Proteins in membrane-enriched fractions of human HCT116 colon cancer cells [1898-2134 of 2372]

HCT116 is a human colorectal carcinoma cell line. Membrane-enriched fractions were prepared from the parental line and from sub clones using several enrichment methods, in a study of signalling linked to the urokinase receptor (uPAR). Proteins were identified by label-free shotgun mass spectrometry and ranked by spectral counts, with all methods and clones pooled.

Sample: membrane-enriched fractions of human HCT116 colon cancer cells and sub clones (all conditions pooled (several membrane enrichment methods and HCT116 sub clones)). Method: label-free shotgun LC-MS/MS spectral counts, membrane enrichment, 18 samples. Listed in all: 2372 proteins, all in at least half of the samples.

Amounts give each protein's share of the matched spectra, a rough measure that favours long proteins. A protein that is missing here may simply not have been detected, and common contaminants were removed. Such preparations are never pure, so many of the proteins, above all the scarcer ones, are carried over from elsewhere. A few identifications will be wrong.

  STX6 – Syntaxin-6	63 ppm
  CCDC137 – Coiled-coil domain-containing protein 137	63 ppm
  TMEM230 – Transmembrane protein 230	63 ppm
  POLD1 – DNA polymerase delta catalytic subunit	63 ppm
  PPID – Peptidyl-prolyl cis-trans isomerase D	63 ppm
  TBC1D24 – TBC1 domain family member 24	63 ppm
  TYMP – Thymidine phosphorylase	63 ppm
  SLC35E1 – Solute carrier family 35 member E1	63 ppm
  SLC27A1 – Long-chain fatty acid transport protein 1	63 ppm
  LPCAT2 – Lysophosphatidylcholine acyltransferase 2	63 ppm
  RRM1 – Ribonucleoside-diphosphate reductase large subunit	63 ppm
  MRPL53 – Large ribosomal subunit protein mL53	63 ppm
  PDXDC1 – Pyridoxal-dependent decarboxylase domain-containing protein 1	63 ppm
  EPS15L1 – Epidermal growth factor receptor substrate 15-like 1	62 ppm
  SLC4A2 – Anion exchange protein 2	62 ppm
  MCCC2 – Methylcrotonoyl-CoA carboxylase beta chain, mitochondrial	62 ppm
  BCS1L – Mitochondrial chaperone BCS1	61 ppm
  EREG – Proepiregulin	61 ppm
  ACOX1 – Peroxisomal acyl-coenzyme A oxidase 1	61 ppm
  MRPL28 – Large ribosomal subunit protein bL28m	61 ppm
  ABCB6 – ATP-binding cassette sub-family B member 6	61 ppm
  FAM98B – Protein FAM98B	61 ppm
  STAG2 – Cohesin subunit SA-2	61 ppm
  SPRY4 – Protein sprouty homolog 4	61 ppm
  PSMD8 – 26S proteasome non-ATPase regulatory subunit 8	61 ppm
  UHRF1 – E3 ubiquitin-protein ligase UHRF1	60 ppm
  RAB23 – Ras-related protein Rab-23	60 ppm
  NOL9 – Polynucleotide 5'-hydroxyl-kinase NOL9	60 ppm
  TBC1D4 – TBC1 domain family member 4	60 ppm
  UMPS – Uridine 5'-monophosphate synthase	60 ppm
  ATP6AP2 – Renin receptor	60 ppm
  RNPS1 – RNA-binding protein with serine-rich domain 1	60 ppm
  MEPCE – 7SK snRNA methylphosphate capping enzyme	60 ppm
  ADAM15 – Disintegrin and metalloproteinase domain-containing protein 15	60 ppm
  NDUFS7 – NADH dehydrogenase [ubiquinone] iron-sulfur protein 7, mitochondrial	60 ppm
  MRPL35 – Large ribosomal subunit protein bL35m	60 ppm
  USP14 – Ubiquitin carboxyl-terminal hydrolase 14	60 ppm
  CNNM2 – Metal transporter CNNM2	60 ppm
  TAP1 – Antigen peptide transporter 1	60 ppm
  MAN1A2 – Mannosyl-oligosaccharide 1,2-alpha-mannosidase IB	60 ppm
  ASNA1	60 ppm
  RPA2 – Replication protein A 32 kDa subunit	60 ppm
  DYNC1I2 – Cytoplasmic dynein 1 intermediate chain 2	60 ppm
  SRCAP – Helicase SRCAP	60 ppm
  RPF1 – Ribosome production factor 1	60 ppm
  MID1 – E3 ubiquitin-protein ligase Midline-1	59 ppm
  CHERP – Calcium homeostasis endoplasmic reticulum protein	59 ppm
  TUBB2A – Tubulin beta-2A chain	59 ppm
  MVD – Diphosphomevalonate decarboxylase	59 ppm
  MRPL14 – Large ribosomal subunit protein uL14m	59 ppm
  MTARC2 – Mitochondrial amidoxime reducing component 2	59 ppm
  ZC3H4 – Zinc finger CCCH domain-containing protein 4	59 ppm
  SLC1A3 – Excitatory amino acid transporter 1	59 ppm
  USP36 – Ubiquitin carboxyl-terminal hydrolase 36	59 ppm
  NTPCR – Cancer-related nucleoside-triphosphatase	59 ppm
  HMGN1 – Non-histone chromosomal protein HMG-14	59 ppm
  FLVCR1 – Choline/ethanolamine transporter FLVCR1	59 ppm
  SMN1 – Survival motor neuron protein	59 ppm
  CPSF2 – Cleavage and polyadenylation specificity factor subunit 2	59 ppm
  MISP – Mitotic interactor and substrate of PLK1	59 ppm
  WDR33 – pre-mRNA 3' end processing protein WDR33	59 ppm
  MRPL41 – Large ribosomal subunit protein mL41	59 ppm
  NRDC – Nardilysin	58 ppm
  MRPS15 – Small ribosomal subunit protein uS15m	58 ppm
  ACP2 – Lysosomal acid phosphatase	58 ppm
  CDC27 – Cell division cycle protein 27 homolog	58 ppm
  FOXRED1 – FAD-dependent oxidoreductase domain-containing protein 1	58 ppm
  GIPC1 – PDZ domain-containing protein GIPC1	58 ppm
  SERPINB5 – Serpin B5	58 ppm
  BAG3 – BAG family molecular chaperone regulator 3	58 ppm
  MPHOSPH10 – U3 small nucleolar ribonucleoprotein protein MPP10	58 ppm
  SEL1L – Protein sel-1 homolog 1	58 ppm
  MRPL38 – Large ribosomal subunit protein mL38	58 ppm
  BLVRB – Flavin reductase (NADPH)	58 ppm
  GMFB – Glia maturation factor beta	57 ppm
  GGCX – Vitamin K-dependent gamma-carboxylase	57 ppm
  CERS2 – Ceramide synthase 2	56 ppm
  WNT16 – Protein Wnt-16	56 ppm
  HSPBP1 – Hsp70-binding protein 1	56 ppm
  COX15 – Heme A synthase COX15	56 ppm
  TAPBP – Tapasin	56 ppm
  TIGAR – Fructose-2,6-bisphosphatase TIGAR	56 ppm
  EIF3J – Eukaryotic translation initiation factor 3 subunit J	56 ppm
  HECTD1 – E3 ubiquitin-protein ligase HECTD1	56 ppm
  CHMP4B – Charged multivesicular body protein 4b	56 ppm
  HIP1R – Huntingtin-interacting protein 1-related protein	56 ppm
  TRIM56 – E3 ubiquitin-protein ligase TRIM56	56 ppm
  RAB12 – Ras-related protein Rab-12	56 ppm
  TMEM59 – Transmembrane protein 59	56 ppm
  GLRX5 – Glutaredoxin-related protein 5, mitochondrial	56 ppm
  PKP2 – Plakophilin-2	56 ppm
  HSDL2 – Hydroxysteroid dehydrogenase-like protein 2	56 ppm
  VPS45 – Vacuolar protein sorting-associated protein 45	55 ppm
  PKP4 – Plakophilin-4	55 ppm
  OSBPL5 – Oxysterol-binding protein-related protein 5	55 ppm
  MIPEP – Mitochondrial intermediate peptidase	55 ppm
  SAMHD1 – Deoxynucleoside triphosphate triphosphohydrolase SAMHD1	55 ppm
  DOCK6 – Dedicator of cytokinesis protein 6	55 ppm
  PAM – Peptidyl-glycine alpha-amidating monooxygenase	55 ppm
  MRPS17 – Small ribosomal subunit protein uS17m	55 ppm
  SARS2 – Serine--tRNA ligase, mitochondrial	55 ppm
  WDR61 – WD repeat-containing protein 61	55 ppm
  TFCP2 – Alpha-globin transcription factor CP2	55 ppm
  ATP2A3 – Sarcoplasmic/endoplasmic reticulum calcium ATPase 3	55 ppm
  MCAT – Malonyl-CoA-acyl carrier protein transacylase, mitochondrial	55 ppm
  CERS6 – Ceramide synthase 6	55 ppm
  EXOSC7 – Exosome complex component RRP42	55 ppm
  PACSIN3 – Protein kinase C and casein kinase substrate in neurons protein 3	55 ppm
  CLDND1 – Claudin domain-containing protein 1	55 ppm
  ABHD11 – sn-1-specific diacylglycerol lipase ABHD11	55 ppm
  ZNF512 – Zinc finger protein 512	55 ppm
  HEXB – Beta-hexosaminidase subunit beta	55 ppm
  ZNF207 – BUB3-interacting and GLEBS motif-containing protein ZNF207	54 ppm
  NFKB2 – Nuclear factor NF-kappa-B p100 subunit	54 ppm
  ERLEC1 – Endoplasmic reticulum lectin 1	54 ppm
  PCYT1A – Choline-phosphate cytidylyltransferase A	54 ppm
  GPKOW – G-patch domain and KOW motifs-containing protein	54 ppm
  PDE12 – 2',5'-phosphodiesterase 12	54 ppm
  BRI3BP – BRI3-binding protein	54 ppm
  CCNK – Cyclin-K	54 ppm
  MRPL16 – Large ribosomal subunit protein uL16m	54 ppm
  BCAS2 – Pre-mRNA-splicing factor SPF27	54 ppm
  PDXP – Chronophin	54 ppm
  TRIP10 – Cdc42-interacting protein 4	53 ppm
  SLC39A11 – Zinc transporter ZIP11	53 ppm
  ARFIP2 – Arfaptin-2	53 ppm
  PI4KA – Phosphatidylinositol 4-kinase alpha	53 ppm
  SDR39U1 – Epimerase family protein SDR39U1	53 ppm
  UBE4A – Ubiquitin conjugation factor E4 A	52 ppm
  LYPLA1 – Acyl-protein thioesterase 1	52 ppm
  ITGA5 – Integrin alpha-5	52 ppm
  GNPAT – Dihydroxyacetone phosphate acyltransferase	52 ppm
  ELAC2 – Zinc phosphodiesterase ELAC protein 2	52 ppm
  HAX1 – HCLS1-associated protein X-1	52 ppm
  HDAC1 – Histone deacetylase 1	52 ppm
  C10orf35 – Uncharacterized protein C10orf35	52 ppm
  ZW10 – Centromere/kinetochore protein zw10 homolog	52 ppm
  RPTOR – Regulatory-associated protein of mTOR	51 ppm
  GADD45GIP1 – Large ribosomal subunit protein mL64	51 ppm
  PRNP – Major prion protein	51 ppm
  UBE2V1 – Ubiquitin-conjugating enzyme E2 variant 1	51 ppm
  PRKCDBP – Protein kinase C delta-binding protein	51 ppm
  MAP1LC3B – Microtubule-associated protein 1 light chain 3 beta	51 ppm
  HS2ST1 – Heparan sulfate 2-O-sulfotransferase 1	51 ppm
  CHTF18 – Chromosome transmission fidelity protein 18 homolog	51 ppm
  NUP54 – Nucleoporin p54	51 ppm
  HDHD5 – Haloacid dehalogenase-like hydrolase domain-containing 5	51 ppm
  FAM20B – Glycosaminoglycan xylosylkinase	51 ppm
  SERPINB1 – Leukocyte elastase inhibitor	51 ppm
  CHTOP – Chromatin target of PRMT1 protein	51 ppm
  CDK9 – Cyclin-dependent kinase 9	51 ppm
  DIABLO – Diablo IAP-binding mitochondrial protein	51 ppm
  EFNB1 – Ephrin-B1	51 ppm
  FAM83H – Protein FAM83H	51 ppm
  MRPS36 – 28S ribosomal protein S36, mitochondrial	51 ppm
  LPGAT1 – Acyl-CoA:lysophosphatidylglycerol acyltransferase 1	51 ppm
  ASMTL – Probable bifunctional dTTP/UTP pyrophosphatase/methyltransferase protein	51 ppm
  RECQL – ATP-dependent DNA helicase Q1	51 ppm
  VAMP7 – Vesicle-associated membrane protein 7	51 ppm
  C8orf82 – UPF0598 protein C8orf82	51 ppm
  IPO9 – Importin-9	51 ppm
  RTCA – RNA 3'-terminal phosphate cyclase	51 ppm
  PPT1 – Palmitoyl-protein thioesterase 1	51 ppm
  AGPAT3 – 1-acyl-sn-glycerol-3-phosphate acyltransferase gamma	50 ppm
  MYDGF – Myeloid-derived growth factor	50 ppm
  DHX37 – Probable ATP-dependent RNA helicase DHX37	50 ppm
  PMPCB – Mitochondrial-processing peptidase subunit beta	50 ppm
  GBF1 – Golgi-specific brefeldin A-resistance guanine nucleotide exchange factor 1	50 ppm
  NEDD8 – Ubiquitin-like protein NEDD8	50 ppm
  PTCD1 – Pentatricopeptide repeat-containing protein 1, mitochondrial	50 ppm
  PPP1R12A – Protein phosphatase 1 regulatory subunit 12A	50 ppm
  CASC4 – Protein CASC4	50 ppm
  FIP1L1 – Pre-mRNA 3'-end-processing factor FIP1	50 ppm
  UBE3A – Ubiquitin-protein ligase E3A	50 ppm
  UTP6 – U3 small nucleolar RNA-associated protein 6 homolog	50 ppm
  ARPC1B – Actin-related protein 2/3 complex subunit 1B	50 ppm
  MACF1 – Microtubule-actin cross-linking factor 1, isoforms 1/2/3/4/5	50 ppm
  RPS21 – Small ribosomal subunit protein eS21	50 ppm
  ODR4 – Protein odr-4 homolog	50 ppm
  SERINC1 – Serine incorporator 1	50 ppm
  FARP1 – FERM, ARHGEF and pleckstrin domain-containing protein 1	50 ppm
  PSMB4 – Proteasome subunit beta type-4	50 ppm
  VPS4B – Vacuolar protein sorting-associated protein 4B	50 ppm
  FECH – Ferrochelatase, mitochondrial	50 ppm
  PYM1 – Partner of Y14 and mago	49 ppm
  GOLT1B – Vesicle transport protein GOT1B	49 ppm
  TFB2M – Dimethyladenosine transferase 2, mitochondrial	49 ppm
  WTAP – Pre-mRNA-splicing regulator WTAP	49 ppm
  NCBP2 – Nuclear cap-binding protein subunit 2	49 ppm
  SNX6 – Sorting nexin-6	49 ppm
  PDCD4 – Programmed cell death protein 4	49 ppm
  POLR1G – DNA-directed RNA polymerase I subunit RPA34	49 ppm
  NUP153 – Nuclear pore complex protein Nup153	49 ppm
  CFAP20 – Cilia- and flagella-associated protein 20	49 ppm
  EIF3I – Eukaryotic translation initiation factor 3 subunit I	48 ppm
  ATP11C – Phospholipid-transporting ATPase IG	48 ppm
  TMUB1 – Transmembrane and ubiquitin-like domain-containing protein 1	48 ppm
  MED24 – Mediator of RNA polymerase II transcription subunit 24	47 ppm
  RHBDD2 – Rhomboid domain-containing protein 2	47 ppm
  RAB13 – Ras-related protein Rab-13	47 ppm
  STX16 – Syntaxin-16	47 ppm
  RHOF – Rho-related GTP-binding protein RhoF	47 ppm
  TIMM29 – Mitochondrial import inner membrane translocase subunit Tim29	47 ppm
  EIF1AX – Eukaryotic translation initiation factor 1A, X-chromosomal	47 ppm
  ATRX – Transcriptional regulator ATRX	47 ppm
  NXF1 – Nuclear RNA export factor 1	47 ppm
  NAPG – Gamma-soluble NSF attachment protein	47 ppm
  SHMT1 – Serine hydroxymethyltransferase, cytosolic	47 ppm
  TRMT1L – tRNA (guanine(27)-N(2))-dimethyltransferase	47 ppm
  AKAP8 – A-kinase anchor protein 8	46 ppm
  SORT1 – Sortilin	46 ppm
  NOL10 – Nucleolar protein 10	46 ppm
  BTAF1 – TATA-binding protein-associated factor 172	46 ppm
  GOSR1 – Golgi SNAP receptor complex member 1	46 ppm
  MRPL20 – Large ribosomal subunit protein bL20m	46 ppm
  CCDC90B – Coiled-coil domain-containing protein 90B, mitochondrial	46 ppm
  MRPL45 – Large ribosomal subunit protein mL45	46 ppm
  LRRFIP2 – Leucine-rich repeat flightless-interacting protein 2	46 ppm
  NTSR1 – Neurotensin receptor type 1	46 ppm
  TMEM70 – Transmembrane protein 70, mitochondrial	46 ppm
  LMF2 – Lipase maturation factor 2	46 ppm
  GATAD2A – Transcriptional repressor p66-alpha	46 ppm
  SERPINB6 – Serpin B6	46 ppm
  ECHDC1 – Ethylmalonyl-CoA decarboxylase	46 ppm
  TMEM165 – Putative divalent cation/proton antiporter TMEM165	46 ppm
  GTF2F2 – General transcription factor IIF subunit 2	46 ppm
  PPP1CB – Serine/threonine-protein phosphatase PP1-beta catalytic subunit	46 ppm
  UNC93B1 – Protein unc-93 homolog B1	46 ppm
  C12orf73 – Uncharacterized protein C12orf73	46 ppm
  PSMB7 – Proteasome subunit beta type-7	46 ppm
  CCDC18 – Coiled-coil domain-containing protein 18	46 ppm
  GTF3C1 – General transcription factor 3C polypeptide 1	46 ppm
  DST – Dystonin	45 ppm
  ARPC5L – Actin-related protein 2/3 complex subunit 5-like protein	45 ppm
  RANBP9 – Ran-binding protein 9	45 ppm
  CLPB – Mitochondrial disaggregase	45 ppm
  ATP6V1C1 – V-type proton ATPase subunit C 1	45 ppm